# Proteins captured by heme probe IW39 from Pseudomonas aeruginosa PAO1 grown in minimal medium

Pseudomonas aeruginosa PAO1 was grown in minimal medium and labelled with IW39, a heme-based chemical probe with a clickable handle. Labelled proteins were clicked to biotin, captured on streptavidin and compared with a DMSO control processed in parallel. Proteins enriched over the control are candidate heme-binding or heme-associated proteins.

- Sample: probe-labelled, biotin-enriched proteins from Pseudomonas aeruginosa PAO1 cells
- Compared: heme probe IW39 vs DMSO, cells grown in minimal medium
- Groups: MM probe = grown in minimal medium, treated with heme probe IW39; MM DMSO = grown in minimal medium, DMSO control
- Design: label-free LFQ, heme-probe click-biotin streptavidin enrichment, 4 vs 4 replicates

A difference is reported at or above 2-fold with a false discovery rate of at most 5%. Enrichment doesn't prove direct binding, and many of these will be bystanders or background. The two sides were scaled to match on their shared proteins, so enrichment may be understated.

Of 1691 proteins compared, 170 were enriched.

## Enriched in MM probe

| gene name | name | fold change |
| --- | --- | --- |
| PA2875 | AAA family ATPase | 69x |
| pigA | Heme oxygenase PigA | 13x |
| bamD | Outer membrane protein assembly factor BamD | 11x |
| PA4469 | Tetratricopeptide repeat protein | 11x |
| fimL | Scaffold protein FimL | 9x |
| mcpB | Methyl-accepting chemotaxis protein McpB | 7.6x |
| PA5152 | Probable ATP-binding component of ABC transporter | 7x |
| PA0758 | HDOD domain-containing protein | 6.8x |
| PA2683 | Probable serine/threonine dehydratase, degradative | 6.7x |
| bkdA2 | 2-oxoisovalerate dehydrogenase subunit beta | 6.6x |
| dadA1 | D-amino acid dehydrogenase 1 | 6.4x |
| oprB | Porin B | 6.2x |
| thiE | Thiamine-phosphate synthase | 6.1x |
| PA2086 | Probable epoxide hydrolase | 6x |
| rlmE | Ribosomal RNA large subunit methyltransferase E | 5.9x |
| dauB | NAD(P)H-dependent anabolic L-arginine dehydrogenase DauB | 5.9x |
| pilO | Type IV pilus inner membrane component PilO | 5.8x |
| PA0754 | Tripartite tricarboxylate transporter substrate binding protein | 5.5x |
| PA2535 | Probable oxidoreductase | 5.4x |
| PA0467 | GST N-terminal domain-containing protein | 4.8x |
| PA0356 | HDOD domain-containing protein | 4.7x |
| PA5187 | Probable acyl-CoA dehydrogenase | 4.5x |
| mcpK | Methyl-accepting chemotaxis protein McpK | 4.3x |
| ntrC | DNA-binding transcriptional regulator NtrC | 4.2x |
| PA1193 | DNA-3-methyladenine glycosylase I | 4.1x |
| PA4955 | HDOD domain-containing protein | 3.9x |
| PA2609 | Glycosyl transferase family 3 N-terminal domain-containing protein | 3.9x |
| trpD | Anthranilate phosphoribosyltransferase | 3.8x |
| PA2321 | Gluconokinase | 3.8x |
| PA3023 | Probable lipid kinase YegS-like | 3.7x |
| spuB | Probable glutamine synthetase | 3.7x |
| PA1731 | Alpha-E domain-containing protein | 3.7x |
| nqrC | Na(+)-translocating NADH-quinone reductase subunit C | 3.7x |
| PA3664 | ArsC family reductase | 3.6x |
| PA2820 | Uncharacterized protein | 3.6x |
| sdhC | Succinate dehydrogenase cytochrome b556 subunit | 3.6x |
| PA3694 | Lipoprotein | 3.5x |
| proC | Pyrroline-5-carboxylate reductase | 3.5x |
| PA2843 | Phospho-2-dehydro-3-deoxyheptonate aldolase | 3.5x |
| phoU | Phosphate-specific transport system accessory protein PhoU homolog | 3.3x |
| nuoB | NADH-quinone oxidoreductase subunit B | 3.3x |
| bdlA | Biofilm dispersion protein BdlA | 3.3x |
| phnA | Anthranilate synthase component 1, pyocyanine specific | 3.2x |
| pchB | Isochorismate pyruvate lyase | 3.2x |
| dnaB | Replicative DNA helicase | 3.1x |
| rmf | Ribosome modulation factor | 3.1x |
| mexR | Multidrug resistance operon repressor | 3.1x |
| pctC | Methyl-accepting chemotaxis protein PctC | 3.1x |
| phoP | Two-component response regulator PhoP | 3x |
| PA0950 | Arsenate reductase | 3x |
| rsmB | Ribosomal RNA small subunit methyltransferase B | 3x |
| sdaA | L-serine dehydratase | 3x |
| PA4322 | AAA domain-containing protein | 2.9x |
| psrA | Transcriptional regulator PsrA | 2.9x |
| nrdJb | ribonucleoside-diphosphate reductase | 2.9x |
| ppkA | Non-specific serine/threonine protein kinase | 2.9x |
| ubiB | Probable protein kinase UbiB | 2.9x |
| PA3855 | Glutathione S-transferase family protein | 2.8x |
| maiA | Maleylacetoacetate isomerase | 2.8x |
| PA3419 | UPF0162 protein PA3419 | 2.8x |
| nadK | NAD kinase | 2.8x |
| era | GTPase Era | 2.8x |
| cmk | Cytidylate kinase | 2.8x |
| phzD2/phzD1 | Phenazine biosynthesis protein PhzD2 | 2.8x |
| mtnA | Methylthioribose-1-phosphate isomerase | 2.8x |
| PA5149 | Oxidoreductase | 2.8x |
| PA2582 | ProQ domain-containing protein | 2.8x |
| PA3335 | Class I SAM-dependent methyltransferase | 2.8x |
| PA3070 | MoxR family ATPase | 2.8x |
| rlmJ | Ribosomal RNA large subunit methyltransferase J | 2.7x |
| gpsA | Glycerol-3-phosphate dehydrogenase [NAD(P)+] | 2.7x |
| tssC1 | Type VI secretion system sheath protein TssC1 | 2.7x |
| PA3759 | Probable aminotransferase | 2.7x |
| PA5190 | Probable nitroreductase | 2.7x |
| pilG | Protein PilG | 2.7x |
| PA4831 | Probable transcriptional regulator | 2.7x |
| PA2573 | Probable chemotaxis transducer | 2.7x |
| moaC | Cyclic pyranopterin monophosphate synthase | 2.7x |
| ydiU | Protein nucleotidyltransferase YdiU | 2.7x |
| thrB | Homoserine kinase | 2.6x |
| PA0487 | Probable molybdenum transport regulator | 2.6x |
| PA2857 | Probable ATP-binding component of ABC transporter | 2.6x |
| hisF2 | Putative imidazole glycerol phosphate synthase subunit hisF2 | 2.6x |
| PA4135 | Probable transcriptional regulator | 2.6x |
| cbrB | Two-component response regulator CbrB | 2.6x |
| nagZ | Beta-hexosaminidase | 2.6x |
| wspA | Probable chemotaxis transducer | 2.6x |
| PA0588 | AAA_PrkA domain-containing protein | 2.6x |
| tmk | Thymidylate kinase | 2.6x |
| PA2330 | Acyl-CoA_dh_N domain-containing protein | 2.5x |
| clpA | ATP-binding protease component ClpA | 2.5x |
| fruR | Catabolite repressor/activator | 2.5x |
| PA3891 | Probable ATP-binding component of ABC transporter | 2.5x |
| PA0387 | dITP/XTP pyrophosphatase | 2.5x |
| cheZ | Protein phosphatase CheZ | 2.5x |
| relA | GTP pyrophosphokinase | 2.5x |
| PA2411 | Probable thioesterase | 2.5x |
| PA4441 | Z-ring associated protein G | 2.5x |
| PA2034 | Methyltransf_25 domain-containing protein | 2.5x |
| hemA | Glutamyl-tRNA reductase | 2.5x |
| pctA | Methyl-accepting chemotaxis protein PctA | 2.5x |
| pheA | Bifunctional chorismate mutase/prephenate dehydratase | 2.4x |
| PA0484 | Glycine cleavage system transcriptional repressor | 2.4x |
| PA2957 | Probable transcriptional regulator | 2.4x |
| mucA | Sigma factor AlgU negative regulatory protein | 2.4x |
| mcpA | Methyl-accepting chemotaxis protein McpA | 2.4x |
| rhlA | 3-(3-hydroxydecanoyloxy)decanoate synthase | 2.4x |
| PA5364 | Probable two-component response regulator | 2.4x |
| ccoP1 | Cbb3-type cytochrome c oxidase subunit | 2.4x |
| PA2734 | Restriction endonuclease subunit S | 2.4x |
| ispG | 4-hydroxy-3-methylbut-2-en-1-yl diphosphate synthase (flavodoxin) | 2.4x |
| clpP1 | ATP-dependent Clp protease proteolytic subunit 1 | 2.4x |
| rlmB | 23S rRNA (guanosine-2'-O-)-methyltransferase RlmB | 2.4x |
| PA2483 | Bac_luciferase domain-containing protein | 2.4x |
| PA4440 | Thioesterase domain-containing protein | 2.4x |
| PA0345 | DUF2868 domain-containing protein | 2.3x |
| PA5441 | Outer membrane assembly lipoprotein YfiO | 2.3x |
| PA0558 | Methyltransf_11 domain-containing protein | 2.3x |
| PA2918 | Probable short-chain dehydrogenase | 2.3x |
| pchG | Pyochelin biosynthetic protein PchG | 2.3x |
| oxyR | OxyR | 2.3x |
| aotP | Arginine/ornithine transport ATP-binding protein AotP | 2.3x |
| PA0159 | Probable transcriptional regulator | 2.3x |
| exsD | Transcriptional antiactivator ExsD | 2.3x |
| PA3187 | Probable ATP-binding component of ABC transporter | 2.3x |
| folP | Dihydropteroate synthase | 2.3x |
| PA2412 | MbtH domain-containing protein | 2.3x |
| fleQ | Transcriptional regulator FleQ | 2.3x |
| hisS | Histidine--tRNA ligase | 2.2x |
| rplQ | Large ribosomal subunit protein bL17 | 2.2x |
| PA2366 | Uricase PuuD | 2.2x |
| PA3895 | Probable transcriptional regulator | 2.2x |
| PA4157 | Probable transcriptional regulator | 2.2x |
| clpX | ATP-dependent Clp protease ATP-binding subunit ClpX | 2.2x |
| PA3450 | Alkyl hydroperoxide reductase C | 2.2x |
| hisF1 | Imidazole glycerol phosphate synthase subunit hisF1 | 2.2x |
| leuC | 3-isopropylmalate dehydratase large subunit | 2.2x |
| aspS | Aspartate--tRNA(Asp/Asn) ligase | 2.2x |
| ispB | Octaprenyl-diphosphate synthase | 2.2x |
| PA1465 | DUF2802 domain-containing protein | 2.2x |
| iscU | Iron-sulfur cluster assembly scaffold protein IscU | 2.2x |
| srkA | Stress response kinase A | 2.2x |
| lpxO2 | Lipopolysaccharide biosynthetic protein LpxO2 | 2.2x |
| PA4461 | Lipopolysaccharide export system ATP-binding protein LptB | 2.2x |
| pchA | Salicylate biosynthesis isochorismate synthase | 2.1x |
| PA5438 | Probable transcriptional regulator | 2.1x |
| PA2323 | Probable glyceraldehyde-3-phosphate dehydrogenase | 2.1x |
| PA0078 | OmpA-like domain-containing protein | 2.1x |
| PA2707 | AAA domain-containing protein | 2.1x |
| PA5209 | CYTH domain-containing protein | 2.1x |
| PA3678 | Probable transcriptional regulator | 2.1x |
| hslU | ATP-dependent protease ATPase subunit HslU | 2.1x |
| lepB | Signal peptidase I | 2.1x |
| PA0267 | Response regulator | 2.1x |
| metF | Methylenetetrahydrofolate reductase | 2.1x |
| fbp | Fructose-1,6-bisphosphatase class 1 | 2.1x |
| ltaE | Low specificity L-threonine aldolase | 2.1x |
| PA1913 | Uncharacterized protein | 2.1x |
| wzz | O-antigen chain length regulator | 2x |
| PA4506 | Probable ATP-binding component of ABC dipeptide transporter | 2x |
| pvdH | L-2,4-diaminobutyrate:2-ketoglutarate 4-aminotransferase, PvdH | 2x |
| PA1730 | Circularly permuted ATP-grasp type 2 domain-containing protein | 2x |
| plsX | Phosphate acyltransferase | 2x |
| PA2196 | Probable transcriptional regulator | 2x |
| PA1327 | Serine protease | 2x |
| PA1090 | NTP_transf_3 domain-containing protein | 2x |
| fruI | Phosphocarrier protein HPr | 2x |

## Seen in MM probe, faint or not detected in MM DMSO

| gene | protein name | replicates detected |
| --- | --- | --- |
| oprE | Anaerobically-induced outer membrane porin OprE | 4/4 |
| sspA | Stringent starvation protein A | 4/4 |
| parS | Histidine kinase | 4/4 |

The heme oxygenase PigA, which breaks down heme acquired from the host, is strongly enriched, supporting capture of genuine heme-handling proteins. Several methyl-accepting chemotaxis receptors (McpB, McpK, PctA) and type IV pilus or outer membrane assembly proteins (PilO, FimL, BamD) also stand out. Capture does not by itself prove direct heme binding.